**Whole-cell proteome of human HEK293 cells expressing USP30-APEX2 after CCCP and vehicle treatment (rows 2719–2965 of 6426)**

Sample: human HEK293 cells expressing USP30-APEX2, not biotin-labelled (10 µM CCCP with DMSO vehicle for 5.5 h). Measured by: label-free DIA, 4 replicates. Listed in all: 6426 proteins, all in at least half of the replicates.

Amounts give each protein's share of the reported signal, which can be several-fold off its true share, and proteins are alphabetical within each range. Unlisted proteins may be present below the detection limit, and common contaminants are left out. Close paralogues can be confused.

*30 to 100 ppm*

| gene | protein id |
| --- | --- |
| ABCB10 | Q9NRK6 |
| ABHD11 | Q8NFV4 |
| ACADVL | P49748 |
| ACSL4 | O60488 |
| ADAM10 | O14672 |
| AGPAT1 | Q99943 |
| AHNAK2 | Q8IVF2 |
| ALG5 | Q9Y673 |
| ANKFY1 | Q9P2R3 |
| ANKMY2 | Q8IV38 |
| ANO6 | Q4KMQ2 |
| ARFIP1 | P53367 |
| ARHGEF1 | Q92888 |
| ARIH2 | O95376 |
| ATL3 | Q6DD88 |
| ATP6AP2 | O75787 |
| ATP6V1C1 | P21283 |
| ATP6V1D | Q9Y5K8 |
| BACC1 | Q8IXM2 |
| BAIAP2L1 | Q9UHR4 |
| BCKDHA | P12694 |
| BRD3 | Q15059 |
| BRD4 | O60885 |
| BUD23 | O43709 |
| CAMSAP3 | Q9P1Y5 |
| CC2D1A | Q6P1N0 |
| CCDC134 | Q9H6E4 |
| CCDC22 | O60826 |
| CCDC51 | Q96ER9 |
| CCS | O14618 |
| CDC45 | O75419 |
| CDK5RAP3 | Q96JB5 |
| CENPB | P07199 |
| CEP170 | Q5SW79 |
| CHAF1A | Q13111 |
| CHAMP1 | Q96JM3 |
| CHID1 | Q9BWS9 |
| CLASP1 | Q7Z460 |
| CNNM3 | Q8NE01 |
| CNOT2 | Q9NZN8 |
| COG7 | P83436 |
| COMMD2 | Q86X83 |
| COPS7B | Q9H9Q2 |
| CSNK1E | P49674 |
| CTU2 | Q2VPK5 |
| CUL4A | Q13619 |
| CYTH2 | Q99418 |
| DDX52 | Q9Y2R4 |
| DENND6A | Q8IWF6 |
| DESI1 | Q6ICB0 |
| DHRS4 | Q9BTZ2 |
| DICER1 | Q9UPY3 |
| DLG1 | Q12959 |
| DNAJC10 | Q8IXB1 |
| DNAJC19 | Q96DA6 |
| DOCK9 | Q9BZ29 |
| DUS3L | Q96G46 |
| EHMT2 | Q96KQ7 |
| EIF4A2 | Q14240 |
| EPS15L1 | Q9UBC2 |
| ERGIC1 | Q969X5 |
| EXOSC1 | Q9Y3B2 |
| EXOSC8 | Q96B26 |
| FAM210A | Q96ND0 |
| FAR1 | Q8WVX9 |
| FASTKD2 | Q9NYY8 |
| FECH | P22830 |
| FLNC | Q14315 |
| FLYWCH2 | Q96CP2 |
| FNTB | P49356 |
| FRG1 | Q14331 |
| FTH1 | P02794 |
| GLDC | P23378 |
| GNPNAT1 | Q96EK6 |
| GOLT1B | Q9Y3E0 |
| GPAA1 | O43292 |
| GPR50 | Q13585 |
| GPX1 | P07203 |
| GPX8 | Q8TED1 |
| GSK3A | P49840 |
| GTF3C2 | Q8WUA4 |
| GTF3C3 | Q9Y5Q9 |
| HBS1L | Q9Y450 |
| HDGFL3 | Q9Y3E1 |
| HERC4 | Q5GLZ8 |
| HERC5 | Q9UII4 |
| HLA-A | P04439 |
| HOXA13 | P31271 |
| HTT | P42858 |
| IBA57 | Q5T440 |
| IDI1 | Q13907 |
| INPPL1 | O15357 |
| IPO11 | Q9UI26 |
| IRF3 | Q14653 |
| ITPK1 | Q13572 |
| JMJD6 | Q6NYC1 |
| KDM5C | P41229 |
| KGD4 | P82909 |
| KIN | O60870 |
| LANCL2 | Q9NS86 |
| LCMT1 | Q9UIC8 |
| LNPEP | Q9UIQ6 |
| LRRC41 | Q15345 |
| LRRFIP1 | Q32MZ4 |
| LRWD1 | Q9UFC0 |
| LSR | Q86X29 |
| LYN | P07948 |
| LYRM2 | Q9NU23 |
| MACROH2A2 | Q9P0M6 |
| MAP1A | P78559 |
| MCAT | Q8IVS2 |
| METTL1 | Q9UBP6 |
| MINPP1 | Q9UNW1 |
| MIPEP | Q99797 |
| MPHOSPH6 | Q99547 |
| MRPL39 | Q9NYK5 |
| MRPL44 | Q9H9J2 |
| MRPS10 | P82664 |
| MRPS14 | O60783 |
| MRPS30 | Q9NP92 |
| MRPS9 | P82933 |
| MTX2 | O75431 |
| NACC1 | Q96RE7 |
| NCAM1 | P13591 |
| NCSTN | Q92542 |
| NDUFS6 | O75380 |
| NEMF | O60524 |
| NFKB2 | Q00653 |
| NFU1 | Q9UMS0 |
| NGDN | Q8NEJ9 |
| NKAP | Q8N5F7 |
| NLN | Q9BYT8 |
| NOL7 | Q9UMY1 |
| NOP53 | Q9NZM5 |
| NOSIP | Q9Y314 |
| NSA2 | O95478 |
| NT5C3B | Q969T7 |
| NUDT2 | P50583 |
| NUMBL | Q9Y6R0 |
| OTUD6B | Q8N6M0 |
| OTULIN | Q96BN8 |
| PARN | O95453 |
| PATZ1 | Q9HBE1 |
| PCK2 | Q16822 |
| PHAX | Q9H814 |
| PHF10 | Q8WUB8 |
| PHKG2 | P15735 |
| PIGT | Q969N2 |
| PIGU | Q9H490 |
| PLXNB2 | O15031 |
| POLD2 | P49005 |
| POLR2G | P62487 |
| POLR3A | O14802 |
| POP1 | Q99575 |
| PPM1B | O75688 |
| PPP6R1 | Q9UPN7 |
| PPT1 | P50897 |
| PPWD1 | Q96BP3 |
| PRKCA | P17252 |
| PRKRA | O75569 |
| PRMT3 | O60678 |
| PSEN2 | P49810 |
| PTCD1 | O75127 |
| PTGFRN | Q9P2B2 |
| PTRHD1 | Q6GMV3 |
| QPRT | Q15274 |
| QRICH1 | Q2TAL8 |
| RAB23 | Q9ULC3 |
| RAB3GAP1 | Q15042 |
| RAMAC | Q9BTL3 |
| RAP1GDS1 | P52306 |
| RBBP5 | Q15291 |
| RBFOX2 | O43251 |
| RBMXL1 | Q96E39 |
| RELCH | Q9P260 |
| RETREG3 | Q86VR2 |
| REXO4 | Q9GZR2 |
| RGPD3 | A6NKT7 |
| RIF1 | Q5UIP0 |
| RNASEH2B | Q5TBB1 |
| RPIA | P49247 |
| RPP25L | Q8N5L8 |
| RRAS2 | P62070 |
| RRM2B | Q7LG56 |
| RRP8 | O43159 |
| RSRC2 | Q7L4I2 |
| RTCA | O00442 |
| SAP30BP | Q9UHR5 |
| SCLY | Q96I15 |
| SCRIB | Q14160 |
| SCRN1 | Q12765 |
| SDAD1 | Q9NVU7 |
| SDCBP | O00560 |
| SDHC | Q99643 |
| SDHD | O14521 |
| SEPHS2 | Q99611 |
| SESN2 | P58004 |
| SETD3 | Q86TU7 |
| SGPL1 | O95470 |
| SHPK | Q9UHJ6 |
| SHPRH | Q149N8 |
| SIN3A | Q96ST3 |
| SLC29A1 | Q99808 |
| SLC30A1 | Q9Y6M5 |
| SLC30A7 | Q8NEW0 |
| SLC7A1 | P30825 |
| SMAD5 | Q99717 |
| SMAP2 | Q8WU79 |
| SMARCD1 | Q96GM5 |
| SNX1 | Q13596 |
| SORBS3 | O60504 |
| SPEN | Q96T58 |
| SPTLC1 | O15269 |
| SRXN1 | Q9BYN0 |
| SSR3 | Q9UNL2 |
| STRN | O43815 |
| STRN4 | Q9NRL3 |
| SUGP1 | Q8IWZ8 |
| TAB1 | Q15750 |
| TMED4 | Q7Z7H5 |
| TMEM123 | Q8N131 |
| TMEM201 | Q5SNT2 |
| TMEM214 | Q6NUQ4 |
| TNKS1BP1 | Q9C0C2 |
| TP53BP1 | Q12888 |
| TRAPPC4 | Q9Y296 |
| TRIP6 | Q15654 |
| TSPO | P30536 |
| TTC19 | Q6DKK2 |
| TTC4 | O95801 |
| UBA5 | Q9GZZ9 |
| UBR5 | O95071 |
| UBR7 | Q8N806 |
| UBXN4 | Q92575 |
| UQCR10 | Q9UDW1 |
| UTP3 | Q9NQZ2 |
| VKORC1L1 | Q8N0U8 |
| VPS13A | Q96RL7 |
| VPS13C | Q709C8 |
| WAPL | Q7Z5K2 |
| WASHC2A | Q641Q2 |
| WDR48 | Q8TAF3 |
| XPC | Q01831 |
| YOD1 | Q5VVQ6 |
| YTHDC1 | Q96MU7 |
| YTHDC2 | Q9H6S0 |
| ZNF622 | Q969S3 |